IST1 homolog (IST1) in Felis catus

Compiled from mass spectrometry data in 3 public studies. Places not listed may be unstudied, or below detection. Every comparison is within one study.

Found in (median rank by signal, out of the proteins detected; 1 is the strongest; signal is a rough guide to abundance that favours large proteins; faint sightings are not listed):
• renal cortex: no. 960 of 2600 (1 study)
• blood serum: no. 900 of 1600 (1 study)
• renal medulla: no. 1100 of 2400 (1 study)
• oocytes: no. 2100 of 3200 (1 study)